Proteome of ymcA-deleted Bacillus subtilis after 15 minutes at 54 °C compared with before heat shock

A Bacillus subtilis strain lacking ymcA was grown in LB at 37 °C and shifted to 54 °C. Whole-cell proteomes after 15 minutes were compared with those taken before the shift. YmcA is part of the Y-complex, which gives the endonuclease RNase Y its specificity for certain RNAs and helps initiate ribosomal RNA degradation.

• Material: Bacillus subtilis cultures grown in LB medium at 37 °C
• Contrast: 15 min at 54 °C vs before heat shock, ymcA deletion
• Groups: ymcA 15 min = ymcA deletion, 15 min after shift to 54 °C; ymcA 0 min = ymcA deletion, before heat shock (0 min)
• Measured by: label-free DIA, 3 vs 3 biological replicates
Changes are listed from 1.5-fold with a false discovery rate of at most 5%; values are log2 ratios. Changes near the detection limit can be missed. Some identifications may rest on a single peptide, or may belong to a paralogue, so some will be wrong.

Of 2204 proteins compared, 60 were higher and 10 lower in “ymcA 15 min” than in “ymcA 0 min”.

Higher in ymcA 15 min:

| Gene name | Protein | Log2 fold change | Consistent replicates | q |
| --- | --- | --- | --- | --- |
| clpE | ATP-dependent Clp protease ATP-binding subunit ClpE | +5.4 | 3/3 | 9e-06 |
| ybyB | Uncharacterized protein YbyB | +4.9 | 3/3 | 0.001 |
| gspA | General stress protein A | +4.3 | 3/3 | 3e-05 |
| yflT | General stress protein 17M | +4.1 | 3/3 | 0.01 |
| yhxD | Uncharacterized oxidoreductase YhxD | +3.9 | 3/3 | 0.001 |
| ydaD | General stress protein 39 | +3.7 | 3/3 | 0.005 |
| ctc | General stress protein Ctc | +3.6 | 3/3 | 4e-05 |
| ydaT | Uncharacterized protein YdaT | +3.5 | 3/3 | 0.03 |
| mcsA | Protein-arginine kinase activator protein | +3.3 | 3/3 | 0.0003 |
| htpG | Chaperone protein HtpG | +3.2 | 3/3 | 4e-05 |
| gsiB | Glucose starvation-inducible protein B | +3.2 | 3/3 | 0.02 |
| clpC | Negative regulator of genetic competence ClpC/MecB | +3.1 | 3/3 | 3e-05 |
| mcsB | Protein-arginine kinase | +3.0 | 3/3 | 0.001 |
| yyzH | Uncharacterized membrane protein YyzH | +2.9 | 3/3 | 0.04 |
| groES | Co-chaperonin GroES | +2.9 | 3/3 | 5e-05 |
| yjbI | Group 2 truncated hemoglobin YjbI | +2.8 | 3/3 | 0.004 |
| groEL | Chaperonin GroEL | +2.8 | 3/3 | 3e-05 |
| yhdN | Aldo-keto reductase YhdN | +2.7 | 3/3 | 0.004 |
| clpP | ATP-dependent Clp protease proteolytic subunit | +2.6 | 3/3 | 0.0001 |
| yfkM | General stress protein 18 | +2.6 | 3/3 | 0.005 |
| ydhK | Uncharacterized protein YdhK | +2.5 | 3/3 | 0.03 |
| ytxH | Uncharacterized protein YtxH | +2.4 | 3/3 | 0.02 |
| yvfG | Uncharacterized protein YvfG | +2.3 | 3/3 | 0.04 |
| yvrE | Putative sugar lactone lactonase YvrE | +2.3 | 3/3 | 0.003 |
| sigB | RNA polymerase sigma-B factor | +2.3 | 3/3 | 0.02 |
| ydaP | Putative thiamine pyrophosphate-containing protein YdaP | +2.3 | 3/3 | 0.003 |
| yjbC | Putative acetyltransferase YjbC | +2.2 | 3/3 | 0.04 |
| katE | Catalase-2 | +2.2 | 3/3 | 0.002 |
| rsbV | Anti-sigma-B factor antagonist | +2.1 | 3/3 | 0.02 |
| pdhI | Pyruvate dehydrogenase inhibitor | +2.1 | 3/3 | 0.04 |
| rsbW | Serine-protein kinase RsbW | +2.1 | 3/3 | 0.0007 |
| yraA | Putative cysteine protease YraA | +2.0 | 3/3 | 0.002 |
| yqiG | Probable NADH-dependent flavin oxidoreductase YqiG | +2.0 | 3/3 | 0.004 |
| namA | NADPH dehydrogenase | +2.0 | 3/3 | 0.008 |
| cypB | Bifunctional cytochrome P450/NADPH--P450 reductase 2 | +2.0 | 3/3 | 0.01 |
| gmuD | 6-phospho-beta-glucosidase GmuD | +1.9 | 3/3 | 0.004 |
| iolW | scyllo-inositol 2-dehydrogenase (NADP(+)) IolW | +1.8 | 3/3 | 0.005 |
| yhfI | Probable metallo-hydrolase YhfI | +1.8 | 3/3 | 0.03 |
| yhfK | Uncharacterized sugar epimerase YhfK | +1.8 | 3/3 | 0.003 |
| hrcA | Heat-inducible transcription repressor HrcA | +1.8 | 3/3 | 0.004 |
| gntP | Gluconate permease | +1.8 | 3/3 | 0.01 |
| trxA | Thioredoxin | +1.7 | 3/3 | 0.003 |
| hmoB | Heme-degrading monooxygenase HmoB | +1.7 | 3/3 | 0.008 |
| yvgN | Glyoxal reductase | +1.6 | 3/3 | 0.003 |
| gamA | Glucosamine-6-phosphate deaminase 2 | +1.6 | 3/3 | 0.04 |
| nfrA1 | FMN reductase (NADPH) | +1.5 | 3/3 | 0.01 |
| tpx | Thiol peroxidase | +1.4 | 3/3 | 0.002 |
| ywcH | Uncharacterized protein YwcH | +1.4 | 3/3 | 0.03 |
| rbsK | Ribokinase | +1.4 | 3/3 | 0.005 |
| rbsB | Ribose import binding protein RbsB | +1.3 | 3/3 | 0.03 |
| yugJ | Probable NADH-dependent butanol dehydrogenase 1 | +1.3 | 3/3 | 0.005 |
| gntK | Gluconokinase | +1.2 | 3/3 | 0.02 |
| yfmJ | Putative NADP-dependent oxidoreductase YfmJ | +1.2 | 3/3 | 0.02 |
| iolS | Aldo-keto reductase IolS | +1.2 | 3/3 | 0.005 |
| dnaK | Chaperone protein DnaK | +1.2 | 3/3 | 0.004 |
| spo0F | Sporulation initiation phosphotransferase F | +1.1 | 3/3 | 0.04 |
| rbsA | Ribose import ATP-binding protein RbsA | +1.0 | 3/3 | 0.02 |
| ahpC | Alkyl hydroperoxide reductase C | +1.0 | 3/3 | 0.04 |
| trxB | Thioredoxin reductase | +0.9 | 3/3 | 0.02 |
| sdhB | Succinate dehydrogenase iron-sulfur subunit | +0.8 | 3/3 | 0.04 |

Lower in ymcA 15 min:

| Symbol | Protein | Log2 fold change | Consistent replicates | q |
| --- | --- | --- | --- | --- |
| dhbE | 2,3-dihydroxybenzoate-AMP ligase | -2.1 | 3/3 | 0.03 |
| yurQ | Uncharacterized protein YurQ | -1.7 | 3/3 | 0.009 |
| yhcT | Uncharacterized RNA pseudouridine synthase YhcT | -1.6 | 3/3 | 0.05 |
| ykuP | Probable flavodoxin 2 | -1.6 | 3/3 | 0.05 |
| yfmM | Uncharacterized ABC transporter ATP-binding protein YfmM | -1.3 | 3/3 | 0.03 |
| rlmN | Probable dual-specificity RNA methyltransferase RlmN | -1.3 | 3/3 | 0.03 |
| rocA | 1-pyrroline-5-carboxylate dehydrogenase | -1.2 | 3/3 | 0.02 |
| obg | GTPase Obg | -1.0 | 3/3 | 0.02 |
| yokF | SPbeta prophage-derived endonuclease YokF | -0.9 | 3/3 | 0.03 |
| bipA | Large ribosomal subunit assembly factor BipA | -0.9 | 3/3 | 0.03 |

ClpE shows the largest increase, with other CtsR-controlled proteins (ClpC, ClpP, McsA, McsB) and the chaperones GroES, GroEL and HtpG also rising. SigB and its regulator RsbV, an anti-sigma-B factor antagonist, increase together with many SigB-dependent general stress proteins such as Ctc, GsiB and YflT.